## Ovis aries SH3 domain-binding glutamic acid-rich-like protein (JEQ12_020134) [A0A6P3EN38]

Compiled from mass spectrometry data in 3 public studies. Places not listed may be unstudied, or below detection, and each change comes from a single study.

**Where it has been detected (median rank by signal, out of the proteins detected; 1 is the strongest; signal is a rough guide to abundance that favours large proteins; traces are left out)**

lymphatic muscle cells [no. 400 of 770 (1 study)]
liver [no. 1100 of 4800 (1 study)]

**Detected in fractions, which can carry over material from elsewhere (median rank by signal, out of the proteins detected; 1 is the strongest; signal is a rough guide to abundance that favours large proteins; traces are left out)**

amniotic epithelial cells, microvesicle-depleted culture medium [no. 370 of 2100 (1 study)]